Title: Mus musculus Nkain4, Sodium/potassium-transporting ATPase subunit beta-1-interacting protein 4

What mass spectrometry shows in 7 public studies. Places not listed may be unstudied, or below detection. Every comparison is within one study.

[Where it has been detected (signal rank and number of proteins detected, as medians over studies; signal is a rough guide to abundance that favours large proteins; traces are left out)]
* stomach | rank 390 of 7700 (1 study)
* hypothalamus | rank 2500 of 7100 (2 studies, 1700 to 3400)
* heart | rank 3600 of 5500 (1 study)
* brain | rank 4100 of 6700 (3 studies, 3900 to 4600)
* kidney | rank 4400 of 6600 (1 study)

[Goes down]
* mouse embryonic fibroblasts and early iPSC colonies during reprogramming with Yamanaka factors | CYLD-deficient vs wild-type, day 3 of reprogramming | 1.8-fold (n=3)
* mouse embryonic fibroblasts and early iPSC colonies during reprogramming with Yamanaka factors | CYLD-deficient vs wild-type, day 4 of reprogramming | 4.3-fold (n=3)
* mouse embryonic fibroblasts and early iPSC colonies during reprogramming with Yamanaka factors | day 3 vs day 0 of reprogramming, wild-type | 3-fold (n=3)
* mouse embryonic fibroblasts and early iPSC colonies during reprogramming with Yamanaka factors | day 3 vs day 0 of reprogramming, CYLD-deficient | 2-fold (n=3)

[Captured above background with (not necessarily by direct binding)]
* streptavidin pull-downs of biotinylated proteins from cortex of adult mice with astrocyte-specific AAV expression | astrocyte TurboID pull-down vs tdTomato control pull-down, both PBS-injected | 5.3-fold (n=3)
* streptavidin pull-downs of biotinylated proteins from isolated cortical blood vessels of adult mice with astrocyte-specific AAV expression | astrocyte TurboID endfoot pull-down vs tdTomato control pull-down, both PBS-injected | quantified only in TurboID PBS (n=3)